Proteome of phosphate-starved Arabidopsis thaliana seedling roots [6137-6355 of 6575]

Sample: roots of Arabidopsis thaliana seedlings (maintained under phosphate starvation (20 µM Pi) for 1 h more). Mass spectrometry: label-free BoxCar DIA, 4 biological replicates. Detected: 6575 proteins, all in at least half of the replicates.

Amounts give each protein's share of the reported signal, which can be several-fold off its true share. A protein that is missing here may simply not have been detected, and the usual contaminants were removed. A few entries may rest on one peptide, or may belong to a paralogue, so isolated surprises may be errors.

6137. Chaperone protein ClpB4, mitochondrial (CLPB4) [Q8VYJ7]	2.2 ppm, found in 2 of 4
6138. Dol-P-Man:Man(7)GlcNAc(2)-PP-Dol alpha-1,6-mannosyltransferase (ALG12) [A8MR93]	2.2 ppm, found in 2 of 4
6139. (thale cress) hypothetical protein (At5g04600) [AT5G04600]	2.2 ppm, found in 3 of 4
6140. (thale cress) hypothetical protein (At5g13890) [AT5G13890]	2.2 ppm
6141. Structural maintenance of chromosomes protein 3 (SMC3) [Q56YN8]	2.2 ppm
6142. Protein SUPPRESSOR OF QUENCHING 1, chloroplastic (SOQ1) [Q8VZ10]	2.2 ppm, found in 3 of 4
6143. Inactive exonuclease DIS3L2 (SOV) [Q0WPN0]	2.1 ppm, found in 3 of 4
6144. Glycerol-3-phosphate acyltransferase, chloroplastic (ATS1) [Q43307]	2.1 ppm, found in 2 of 4
6145. Zinc finger CCCH domain-containing protein 21 (At2g20280) [Q9SK74]	2.1 ppm
6146. Protein OSB3, chloroplastic/mitochondrial (OSB3) [Q8GWJ4]	2.1 ppm, found in 3 of 4
6147. GATA zinc finger protein (At3g52610) [AT3G52610]	2.1 ppm, found in 3 of 4
6148. Fructose-bisphosphate aldolase 5, cytosolic (FBA5) [O65581]	2.1 ppm, found in 3 of 4
6149. Adenine nucleotide alpha hydrolases-like superfamily protein (At1g48960) [AT1G48960]	2.1 ppm
6150. Protein TORMOZ EMBRYO DEFECTIVE (TOZ) [Q9LFE2]	2.1 ppm, found in 3 of 4
6151. AT5G23760.1	2.1 ppm, found in 3 of 4
6152. Endochitinase CHI (CHI) [O24603]	2.1 ppm, found in 3 of 4
6153. Chlorophyllase-1 (CLH1) [O22527]	2.1 ppm
6154. (thale cress) hypothetical protein (At2g41810) [AT2G41810]	2.1 ppm, found in 3 of 4
6155. DNA topoisomerase (At4g31210) [AT4G31210]	2.1 ppm, found in 2 of 4
6156. Photosystem I reaction center subunit IV B, chloroplastic (PSAE2) [Q9S714]	2.1 ppm
6157. Protein SENESCENCE-ASSOCIATED GENE 21, mitochondrial (SAG21) [Q93WF6]	2.1 ppm
6158. Nuclear pore complex protein NUP107 (NUP107) [Q8L748]	2.1 ppm
6159. GYF domain-containing protein (At1g27430) [AT1G27430]	2.1 ppm, found in 2 of 4
6160. NF-X1-type zinc finger protein NFXL2 (NFXL2) [Q9FFK8]	2.1 ppm
6161. 2-oxoglutarate (2OG) and Fe(II)-dependent oxygenase superfamily protein (At4g25310) [AT4G25310]	2.1 ppm, found in 2 of 4
6162. Transducin family protein (At4g03020) [AT4G03020]	2.1 ppm
6163. Peptidyl-prolyl cis-trans isomerase CYP18-2 (CYP18-2) [Q9SIH1]	2.1 ppm, found in 3 of 4
6164. Methionyl-tRNA formyltransferase, mitochondrial (At1g66520) [AT1G66520]	2.1 ppm
6165. CASP-like protein 4B1 (At2g38480) [Q8LE26]	2.1 ppm
6166. Heat-inducible transcription repressor (DUF639) (At1g48840) [AT1G48840]	2.1 ppm
6167. (thale cress) hypothetical protein (At3g49420) [AT3G49420]	2 ppm
6168. Lysine histidine transporter-like 8 (AATL1) [Q9SX98]	2 ppm
6169. Protein NRT1/ PTR FAMILY 2.11 (NPF2.11) [Q9LV10]	2 ppm
6170. Non-specific lipid-transfer protein 8 (LTP8) [Q9ZPW9]	2 ppm, found in 3 of 4
6171. Protein CHROMATIN REMODELING 20 (ATRX) [F4HW51]	2 ppm, found in 3 of 4
6172. LIMR family protein At5g01460 (At5g01460) [Q9M028]	2 ppm
6173. Probable ADP-ribosylation factor GTPase-activating protein AGD6 (AGD6) [Q9M354]	2 ppm, found in 3 of 4
6174. Protein ROOT HAIR DEFECTIVE 3 homolog 2 (At5g45160) [Q9FKE9]	2 ppm
6175. Peptidyl-prolyl cis-trans isomerase FKBP53 (FKBP53) [Q93ZG9]	2 ppm
6176. Phosphatase IMPL1, chloroplastic (IMPL1) [Q94F00]	2 ppm, found in 3 of 4
6177. Putative respiratory burst oxidase homolog protein G (RBOHG) [Q9SW17]	2 ppm
6178. Exosome complex exonuclease RRP46 homolog (RRP46) [Q9LX74]	2 ppm
6179. Probable xyloglucan galactosyltransferase GT19 (GT19) [Q9SUW1]	2 ppm
6180. Mitogen-activated protein kinase 18 (MPK18) [Q9C5C0]	2 ppm, found in 3 of 4
6181. Uncharacterized protein (At3g50370) [AT3G50370]	2 ppm
6182. At1g32920/F9L11_25 (At1g32920) [AT1G32920]	2 ppm, found in 3 of 4
6183. (thale cress) hypothetical protein (At1g08580) [AT1G08580]	2 ppm
6184. pEARLI1-like lipid transfer protein 1 (AZI1) [Q9SU35]	2 ppm, found in 3 of 4
6185. Cytochrome c oxidase subunit 5b-2, mitochondrial (COX5B-2) [Q9SSB8]	2 ppm
6186. RING/FYVE/PHD-type zinc finger family protein (At1g29800) [AT1G29800]	1.9 ppm
6187. Uncharacterized protein (At3g09490) [AT3G09490]	1.9 ppm, found in 2 of 4
6188. Agmatine deiminase (AIH) [Q8GWW7]	1.9 ppm
6189. DNA-directed RNA polymerase III subunit 1 (NRPC1) [F4JXF9]	1.9 ppm
6190. Myosin-5 (XI-1) [Q39160]	1.9 ppm
6191. (thale cress) hypothetical protein (At2g35605) [AT2G35605]	1.9 ppm
6192. Cysteine--tRNA ligase, chloroplastic/mitochondrial (SYCO) [F4IPY2]	1.9 ppm, found in 3 of 4
6193. ADP-ribosylation factor GTPase-activating protein AGD5 (AGD5) [Q9FL69]	1.9 ppm
6194. Cytochrome P450 89A9 (CYP89A9) [Q9SRQ1]	1.9 ppm, found in 3 of 4
6195. UDP-glycosyltransferase 71B7 (UGT71B7) [Q9LSY5]	1.9 ppm, found in 3 of 4
6196. Disease resistance protein (TIR-NBS class) (At4g09420) [AT4G09420]	1.9 ppm
6197. Peptidase M50B-like protein (At1g67060) [AT1G67060]	1.9 ppm
6198. Putative ribosomal large subunit pseudouridine synthase SVR1, chloroplastic (SVR1) [Q8L960]	1.9 ppm, found in 3 of 4
6199. O-fucosyltransferase 16 (OFUT16) [Q949U4]	1.9 ppm, found in 3 of 4
6200. Protein DETOXIFICATION 35 (DTX35) [F4JTB3]	1.8 ppm, found in 2 of 4
6201. GPN-loop GTPase 3 (At4g12790) [AT4G12790]	1.8 ppm
6202. T12C22.21 protein (At1g44920) [AT1G44920]	1.8 ppm, found in 3 of 4
6203. Uridylate kinase PUMPKIN, chloroplastic (PUMPKIN) [Q9LSA9]	1.8 ppm
6204. Alcohol dehydrogenase-like 1 (At1g22430) [Q9SK86]	1.8 ppm, found in 3 of 4
6205. Mitochondrial inner membrane protease ATP23 (ATP23) [Q9SRP6]	1.8 ppm
6206. Calcineurin-binding protein 1 (CABIN1) [F4JV59]	1.8 ppm
6207. E3 ubiquitin-protein ligase HOS1 (HOS1) [Q84JU6]	1.8 ppm
6208. Ras-related protein RABA5c (RABA5C) [P28187]	1.8 ppm
6209. Uncharacterized protein At5g57345 (At5g57345) [AT5G57345]	1.8 ppm, found in 2 of 4
6210. (thale cress) hypothetical protein (At2g41945) [AT2G41945]	1.8 ppm, found in 2 of 4
6211. Endoplasmic reticulum transmembrane protein (At3g03160) [AT3G03160]	1.8 ppm
6212. 23.5 kDa heat shock protein, mitochondrial (HSP23.5) [Q9FGM9]	1.8 ppm
6213. Probable ubiquitin-like-specific protease 2B (ULP2B) [Q8L7S0]	1.8 ppm
6214. Vacuolar-processing enzyme gamma-isozyme (At4g32940) [Q39119]	1.8 ppm
6215. GDSL esterase/lipase At1g09390 (At1g09390) [O80522]	1.8 ppm, found in 3 of 4
6216. Protein root UVB sensitive 6 (RUS6) [Q93YU2]	1.8 ppm, found in 3 of 4
6217. RNA-directed DNA methylation 4 (RDM4) [Q8GYP3]	1.8 ppm, found in 2 of 4
6218. Protein NRT1/ PTR FAMILY 2.10 (NPF2.10) [Q944G5]	1.8 ppm, found in 2 of 4
6219. Ammonium transporter 1 member 2 (AMT1-2) [Q9ZPJ8]	1.8 ppm
6220. Isocitrate lyase (ICL) [P28297]	1.8 ppm, found in 3 of 4
6221. CBS domain-containing protein CBSX1, chloroplastic (CBSX1) [O23193]	1.8 ppm, found in 3 of 4
6222. Monothiol glutaredoxin-S15, mitochondrial (GRXS15) [Q8LBK6]	1.8 ppm
6223. Ribonuclease III domain-containing protein RNC1, chloroplastic (RNC1) [Q9SZV0]	1.7 ppm, found in 3 of 4
6224. Putative cytochrome P450 (At3g14620) [AT3G14620]	1.7 ppm, found in 3 of 4
6225. Cystinosin homolog (At5g40670) [P57758]	1.7 ppm, found in 3 of 4
6226. Urea-proton symporter DUR3 (DUR3) [F4KD71]	1.7 ppm, found in 3 of 4
6227. AT1G48620.1	1.7 ppm
6228. At3g55600 (At3g55600) [AT3G55600]	1.7 ppm, found in 3 of 4
6229. Eukaryotic translation initiation factor 4B2 (EIF4B2) [Q9SAD7]	1.7 ppm
6230. GYF domain-containing protein (At1g24300) [AT1G24300]	1.7 ppm
6231. E3 ubiquitin-protein ligase APD2 (APD2) [Q6DBH0]	1.7 ppm
6232. Auxin efflux carrier component 3 (PIN3) [Q9S7Z8]	1.7 ppm
6233. Polypyrimidine tract-binding protein homolog 2 (At5g53180) [Q9FGL9]	1.7 ppm, found in 3 of 4
6234. Transmembrane ascorbate ferrireductase 1 (CYB561A) [Q8L856]	1.7 ppm
6235. Protein CURVATURE THYLAKOID 1A, chloroplastic (CURT1A) [O04616]	1.7 ppm
6236. Transmembrane protein (At5g19570) [AT5G19570]	1.7 ppm
6237. Uncharacterized protein At3g16220 (At3g16220) [AT3G16220]	1.7 ppm, found in 2 of 4
6238. Myosin-1 (VIII-1) [Q9LHE9]	1.7 ppm, found in 3 of 4
6239. Galactinol synthase 7 (GOLS7) [Q4PSY4]	1.6 ppm, found in 3 of 4
6240. Probable inactive histone-lysine N-methyltransferase SUVR2 (SUVR2) [Q9FNC7]	1.6 ppm, found in 3 of 4
6241. Proline-rich protein 1 (PRP1) [Q9FZ35]	1.6 ppm
6242. F-actin-capping protein subunit alpha (At3g05520) [O82631]	1.6 ppm
6243. F-box/FBD/LRR-repeat protein At1g16930 (At1g16930) [Q9FZ52]	1.6 ppm
6244. Peptidase A1 domain-containing protein (At1g66180) [AT1G66180]	1.6 ppm, found in 3 of 4
6245. Aminotransferase class I/classII large domain-containing protein (At4g28410) [AT4G28410]	1.6 ppm
6246. Vacuolar protein sorting-associated protein 25 (VPS25) [Q8VZC9]	1.6 ppm, found in 2 of 4
6247. Glutathione S-transferase U4 (GSTU4) [Q9ZW27]	1.6 ppm, found in 2 of 4
6248. Protein LIFEGUARD 2 (LFG2) [Q9M1V9]	1.6 ppm
6249. Beta-glucosidase 8 (BGLU8/BGLU10) [Q67XN2]	1.6 ppm, found in 3 of 4
6250. Casein kinase 1-like protein 3 (CKL3) [Q93Z18]	1.6 ppm, found in 3 of 4
6251. Carboxyl-terminal-processing peptidase 1, chloroplastic (CTPA1) [F4KHG6]	1.6 ppm, found in 3 of 4
6252. At5g26330 (At5g26330) [AT5G26330]	1.6 ppm
6253. DNA ligase 4 (LIG4) [Q9LL84]	1.6 ppm
6254. Uncharacterized protein (At4g15380) [AT4G15380]	1.6 ppm, found in 3 of 4
6255. S-adenosyl-L-methionine-dependent methyltransferases superfamily protein (At1g01180) [AT1G01180]	1.6 ppm, found in 2 of 4
6256. Cytochrome b561, DM13 and DOMON domain-containing protein At5g54830 (At5g54830) [Q9FFU6]	1.6 ppm, found in 3 of 4
6257. AT1G61980.1	1.6 ppm
6258. Pinin/SDK/MemA protein domain-containing protein (At1g15200) [AT1G15200]	1.6 ppm, found in 3 of 4
6259. AT1G27760.1	1.6 ppm, found in 3 of 4
6260. (thale cress) hypothetical protein (At2g18465) [AT2G18465]	1.6 ppm, found in 3 of 4
6261. Glycine-rich RNA-binding protein 3, mitochondrial (RBG3) [Q9FNR1]	1.6 ppm, found in 2 of 4
6262. Indoleacetaldoxime dehydratase (CYP71A13) [O49342]	1.5 ppm
6263. Transmembrane protein (At3g29034) [AT3G29034]	1.5 ppm, found in 3 of 4
6264. Phenylalanine ammonia-lyase 3 (PAL3) [P45725]	1.5 ppm
6265. Defensin-like protein 204 (At3g05727) [Q56XB0]	1.5 ppm, found in 3 of 4
6266. Probable plastid-lipid-associated protein 5, chloroplastic (PAP5) [Q6DBN2]	1.5 ppm, found in 2 of 4
6267. Signal recognition particle subunit SRP54, chloroplastic (FFC) [P37107]	1.5 ppm, found in 3 of 4
6268. NADH dehydrogenase [ubiquinone] 1 beta subcomplex subunit 3-A (At2g02510) [O64725]	1.5 ppm, found in 2 of 4
6269. Anaerobic nitrite reductase AHB2 (AHB2) [O24521]	1.5 ppm, found in 3 of 4
6270. NADH dehydrogenase [ubiquinone] 1 beta subcomplex subunit 10-A (At1g49140) [Q9M9B4]	1.5 ppm, found in 3 of 4
6271. Paramyosin-like protein (At4g32560) [AT4G32560]	1.5 ppm, found in 3 of 4
6272. UDP-glycosyltransferase 73B3 (UGT73B3) [Q8W491]	1.5 ppm, found in 3 of 4
6273. At1g29530 (At1g29530) [AT1G29530]	1.5 ppm, found in 3 of 4
6274. Cell division topological specificity factor homolog, chloroplastic (MINE1) [Q9C4Z7]	1.5 ppm, found in 2 of 4
6275. Protein ANTHESIS POMOTING FACTOR 1 (APRF1) [Q9LYK6]	1.5 ppm
6276. 2S seed storage protein 4 (AT2S4) [P15460]	1.5 ppm, found in 3 of 4
6277. Protein phosphatase 2C 57 (PPH1) [P49599]	1.5 ppm
6278. ATM-like protein (At4g36080) [AT4G36080]	1.5 ppm
6279. Amine oxidase [copper-containing] alpha 2, peroxisomal (CuAOalpha2) [F4IAX0]	1.5 ppm, found in 2 of 4
6280. Peptide methionine sulfoxide reductase B5 (MSRB5) [Q9ZS91]	1.5 ppm
6281. Oligopeptide transporter 3 (OPT3) [O23482]	1.5 ppm, found in 3 of 4
6282. AT3G56630.1	1.5 ppm, found in 2 of 4
6283. Calvin cycle protein CP12-1, chloroplastic (CP12-1) [O22914]	1.5 ppm
6284. Bifunctional nuclease 2 (BBD2) [Q93VH2]	1.5 ppm, found in 3 of 4
6285. Putative elongation factor TypA-like SVR3, chloroplastic (SVR3) [F4K410]	1.5 ppm
6286. Defensin-like protein 4 (PDF2.1) [Q41914]	1.4 ppm
6287. Topless-related protein 1 (TPR1) [Q0WV90]	1.4 ppm
6288. AT5G62720.1	1.4 ppm, found in 3 of 4
6289. At3g15680 (At3g15680) [AT3G15680]	1.4 ppm, found in 2 of 4
6290. Protein DA1-related 1 (DAR1) [Q8W4F0]	1.4 ppm, found in 2 of 4
6291. Probable protein kinase At2g41970 (At2g41970) [P93749]	1.4 ppm, found in 2 of 4
6292. Putative UDP-glucuronate:xylan alpha-glucuronosyltransferase 5 (GUX5) [F4HZC3]	1.4 ppm
6293. Peptidyl-prolyl cis-trans isomerase FKBP20-2, chloroplastic (FKBP20-2) [Q0WRJ7]	1.4 ppm
6294. Transmembrane protein (At4g00585) [AT4G00585]	1.4 ppm
6295. Mitotic checkpoint protein BUB3.2 (BUB3.2/BUB3.1) [Q9C701]	1.4 ppm
6296. At1g78915 (At1g78915) [AT1G78915]	1.4 ppm, found in 2 of 4
6297. Histone-lysine N-methyltransferase, H3 lysine-9 specific SUVH1 (SUVH1) [Q9FF80]	1.4 ppm
6298. Probable methyltransferase PMT12 (At5g06050) [Q9FG39]	1.4 ppm
6299. 3-ketoacyl-CoA thiolase 5, peroxisomal (KAT5) [Q570C8]	1.4 ppm, found in 3 of 4
6300. Protein ACTIVITY OF BC1 COMPLEX KINASE 7, chloroplastic (ABC1K7) [B9DGY1]	1.4 ppm, found in 3 of 4
6301. Mitochondrial import inner membrane translocase subunit TIM22-4 (TIM22-4/TIM22-1) [A1XJK0]	1.4 ppm
6302. At2g27290 (At2g27290) [AT2G27290]	1.4 ppm, found in 3 of 4
6303. Transmembrane protein (At2g05310) [AT2G05310]	1.3 ppm
6304. Malate dehydrogenase 2, peroxisomal (PMDH2) [Q9ZP05]	1.3 ppm
6305. Thylakoid lumenal 17.4 kDa protein, chloroplastic (TL17) [P81760]	1.3 ppm, found in 2 of 4
6306. KRR1 family protein (At3g24080) [AT3G24080]	1.3 ppm, found in 3 of 4
6307. La-related protein 6B (LARP6B) [O80567]	1.3 ppm
6308. Probable methyltransferase PMT15 (At4g00750) [Q9ZPH9]	1.3 ppm, found in 2 of 4
6309. AT5G50150 protein (At5g50150) [AT5G50150]	1.3 ppm
6310. Protein SEEDLING PLASTID DEVELOPMENT 1 (SPD1) [F4J3R7]	1.3 ppm, found in 3 of 4
6311. Cullin-2 (CUL2) [Q9SRZ0]	1.3 ppm, found in 2 of 4
6312. AT3G53320.1	1.3 ppm, found in 3 of 4
6313. Delta-9 acyl-lipid desaturase 2 (ADS2) [Q9SID2]	1.3 ppm
6314. Glycosyltransferase family 92 protein At1g27200 (At1g27200) [Q94K98]	1.3 ppm, found in 3 of 4
6315. Cytosolic calcium-binding protein 3 (CCaP3) [Q9LX34]	1.3 ppm, found in 3 of 4
6316. Protein trichome birefringence-like 24 (TBL24) [Q8H1R3]	1.3 ppm, found in 3 of 4
6317. AT1G80770.1	1.3 ppm, found in 3 of 4
6318. At1g71350 (At1g71350) [AT1G71350]	1.2 ppm, found in 2 of 4
6319. Putative cullin-like protein 1 (At1g43140) [P0CH31]	1.2 ppm, found in 3 of 4
6320. Cytosolic sulfotransferase 9 (STO9) [Q9FX55]	1.2 ppm
6321. (thale cress) hypothetical protein (At5g28150) [AT5G28150]	1.2 ppm, found in 2 of 4
6322. UDP-glycosyltransferase 75C1 (UGT75C1) [Q0WW21]	1.2 ppm, found in 3 of 4
6323. Acyl-acyl carrier protein thioesterase ATL3, chloroplastic (ALT3) [Q8W583]	1.2 ppm, found in 3 of 4
6324. Proline-rich protein (At5g15780) [AT5G15780]	1.2 ppm, found in 2 of 4
6325. IAA-alanine resistance protein 1 (IAR1) [Q9M647]	1.2 ppm, found in 3 of 4
6326. Pectinesterase inhibitor domain-containing protein (At3g62820) [AT3G62820]	1.2 ppm
6327. L-tryptophan--pyruvate aminotransferase 1 (TAA1) [Q9S7N2]	1.2 ppm, found in 2 of 4
6328. Lung seven transmembrane receptor family protein (At2g01070) [AT2G01070]	1.2 ppm
6329. Isoamylase 2, chloroplastic (ISA2) [Q8L735]	1.2 ppm, found in 2 of 4
6330. Defensin-like protein 195 (ATTI1) [Q42328]	1.2 ppm, found in 2 of 4
6331. (thale cress) hypothetical protein (At2g16660) [AT2G16660]	1.2 ppm, found in 3 of 4
6332. RNA polymerase II subunit A C-terminal domain phosphatase SSU72 (At1g73820) [AT1G73820]	1.2 ppm, found in 3 of 4
6333. HR-like lesion-inducing protein-like protein (At3g23175) [AT3G23175]	1.2 ppm, found in 3 of 4
6334. Protein transport protein SEC23 C (SEC23C) [Q9SIJ7]	1.2 ppm, found in 2 of 4
6335. Transcriptional repressor ILP1 (ILP1) [Q9FNN3]	1.2 ppm
6336. Galactoside 2-alpha-L-fucosyltransferase (FUT1) [Q9SWH5]	1.2 ppm, found in 3 of 4
6337. Chlorophyll a-b binding protein 6, chloroplastic (LHCA1) [Q01667]	1.2 ppm, found in 2 of 4
6338. Oleosin 18.5 kDa (At4g25140) [P29525]	1.2 ppm, found in 3 of 4
6339. Protein root UVB sensitive 1, chloroplastic (RUS1) [Q7X6P3]	1.1 ppm
6340. Protein WHAT'S THIS FACTOR 1 homolog, chloroplastic (At4g01037) [A0MFS5]	1.1 ppm, found in 2 of 4
6341. Phosphoribosylformylglycinamidine synthase (At2g43235) [AT2G43235]	1.1 ppm
6342. AT4G14920.1	1.1 ppm
6343. Clathrin interactor EPSIN 1 (EPSIN1) [Q8VY07]	1.1 ppm, found in 3 of 4
6344. NADH dehydrogenase [ubiquinone] iron-sulfur protein 5-A (At2g47690/At3g62790) [O82238]	1.1 ppm
6345. Laccase-5 (LAC5) [Q9SIY8]	1.1 ppm, found in 3 of 4
6346. Protein ABHD18 (At3g12150) [AT3G12150]	1.1 ppm, found in 3 of 4
6347. Protein YCF54, chloroplastic (YCF54) [Q9LVM3]	1.1 ppm
6348. Complex I assembly factor TIMMDC1, mitochondrial (At5g63000) [AT5G63000]	1.1 ppm
6349. Adenine/guanine permease AZG1 (AZG1) [Q9SRK7]	1.1 ppm
6350. Villin-1 (VLN1) [O81643]	1.1 ppm, found in 3 of 4
6351. Nodulin-like protein (At2g34350) [AT2G34350]	1.1 ppm
6352. Pre-mRNA-processing protein 40B (PRP40B) [F4JCC1]	1.1 ppm, found in 3 of 4
6353. BTB/POZ domain-containing protein At5g48800 (At5g48800) [Q9FKB6]	1.1 ppm, found in 3 of 4
6354. Phosphoinositide phospholipase C 1 (PLC1) [Q39032]	1.1 ppm, found in 2 of 4
6355. (thale cress) hypothetical protein (At4g21620) [AT4G21620]	1.1 ppm, found in 3 of 4